**Bos taurus CS Citrate synthase, mitochondrial**

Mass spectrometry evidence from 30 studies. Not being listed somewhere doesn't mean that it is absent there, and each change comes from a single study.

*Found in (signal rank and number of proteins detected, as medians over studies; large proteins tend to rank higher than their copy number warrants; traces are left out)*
myoblasts [no. 120 of 4800 (1 study)]
sperm [no. 82 of 1700 (3 studies, 80 to 110)]
blastocyst [no. 96 of 2200 (2 studies, 94 to 99)]
granulosa cells [no. 160 of 4100 (1 study)]
submandibular gland [no. 170 of 3100 (1 study)]
kidney [no. 250 of 5200 (1 study)]
longissimus thoracis muscle [no. 98 of 600 (1 study)]
cumulus cells [no. 220 of 2100 (1 study)]
cerebral cortex [no. 170 of 1200 (1 study)]
corpus luteum [no. 210 of 1700 (1 study)]
peripheral blood lymphocytes [no. 230 of 1900 (1 study)]
anterior pituitary [no. 360 of 3800 (1 study)]
8-12 cell embryo [no. 240 of 1600 (1 study)]
skeletal muscle [no. 170 of 580 (2 studies, 140 to 200)]
4-6 cell embryo [no. 300 of 1600 (1 study)]
arcuate nucleus [no. 520 of 4300 (1 study)]
rumen epithelium [no. 440 of 3000 (1 study)]
endometrial epithelial cells [no. 350 of 1700 (1 study)]
embryo [no. 400 of 1700 (1 study)]
testis [no. 690 of 4400 (1 study)]
milk somatic cells [no. 510 of 1500 (1 study)]
liver [no. 390 of 720 (1 study)]
MDBK cells [no. 850 of 3100 (1 study)]
MDBK cells (Bos taurus with Caprine alphaherpesvirus 1) [no. 850 of 3100 (1 study)]
rumen wall [no. 370 of 560 (1 study)]
oocytes [no. 480 of 840 (1 study)]
soft palate epithelial cells (Bos taurus with Foot-and-mouth disease virus) [no. 980 of 2400 (1 study)]

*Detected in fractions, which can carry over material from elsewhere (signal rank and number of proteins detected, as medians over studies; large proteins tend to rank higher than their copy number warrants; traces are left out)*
heart, mitochondria [no. 47 of 3500 (1 study)]
retinal rod outer segment discs, membranes [no. 50 of 380 (1 study)]
rod outer segments, membranes [no. 260 of 2900 (1 study)]

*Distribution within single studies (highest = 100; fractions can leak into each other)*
blastocyst 100, 8-12 cell embryo 44, 4-6 cell embryo 36

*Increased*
primary bovine myoblast lines derived from skeletal muscle and expanded in culture | conventional differentiation medium vs undifferentiated myoblasts in myoblast medium | 1.7× (n=2)